Chlorocebus sabaeus COASY (Coenzyme A synthase)

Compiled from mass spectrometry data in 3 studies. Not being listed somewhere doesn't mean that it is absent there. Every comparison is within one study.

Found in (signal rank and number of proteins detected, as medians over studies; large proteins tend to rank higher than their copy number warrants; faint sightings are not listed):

- COS-7 cells — #2600 of 7900 (1 study)
- Vero E6 cells (Chlorocebus sabaeus with Severe acute respiratory syndrome coronavirus 2) — #2700 of 5300 (2 studies, 1300 to 4000)
- Vero E6 cells — #4200 of 6100 (1 study)